ATPase-dead ALC1 E175Q versus wild-type ALC1 interactome in human U2OS cells

ALC1 is a poly(ADP-ribose)-activated chromatin remodeler; the E175Q substitution removes its ATPase activity while leaving its PAR-binding macrodomain intact. GFP-tagged ALC1 E175Q and wild-type GFP-ALC1 were each stably expressed in ALC1-knockout U2OS cells and pulled down with GFP-binding beads.

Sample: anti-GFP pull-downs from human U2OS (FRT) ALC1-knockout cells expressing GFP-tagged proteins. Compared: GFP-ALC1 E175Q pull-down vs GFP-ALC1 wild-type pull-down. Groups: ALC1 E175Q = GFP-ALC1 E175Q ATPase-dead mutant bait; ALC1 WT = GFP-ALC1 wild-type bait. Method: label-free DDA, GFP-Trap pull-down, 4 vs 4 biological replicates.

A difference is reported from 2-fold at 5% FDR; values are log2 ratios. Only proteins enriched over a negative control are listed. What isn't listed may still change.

Of 399 proteins tested, none was higher and 9 lower in “ALC1 E175Q” than in “ALC1 WT”.

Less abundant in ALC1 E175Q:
gene	description	log2_fold_change
MACROH2A1	Core histone macro-H2A.1	-1.9
H2BC14/H2BC15/H2BC9/…	Histone H2B type 1-M	-1.8
RPS13	Small ribosomal subunit protein uS15	-1.5
H4C1	Histone H4	-1.3
SUPT16H	FACT complex subunit SPT16	-1.3
H3-7	Histone H3-7	-1.3
H2AC21	Histone H2A type 2-B	-1.2
RBMX/RBMXL1	RNA-binding motif protein, X chromosome	-1.1
H2AC12/H2AC14/H2AJ/…	Histone H2A type 1-H	-1.1

Core histones, macroH2A1 and the FACT subunit SPT16 are recovered less with the ATPase-dead mutant, suggesting that nucleosome engagement depends on ALC1's catalytic cycle. The mutant bait itself was recovered somewhat less efficiently than wild-type, so the smaller reductions should be read with that in mind.